== Danio rerio si:ch211-51e12.7, Novel protein ==

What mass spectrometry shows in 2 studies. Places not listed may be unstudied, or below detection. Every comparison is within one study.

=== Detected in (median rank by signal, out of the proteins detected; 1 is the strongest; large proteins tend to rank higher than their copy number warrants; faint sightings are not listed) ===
  ventricle: no. 2500 of 5000 (1 study)
  atrium: no. 3100 of 5300 (1 study)
  PAC2 cells: no. 4300 of 6400 (1 study)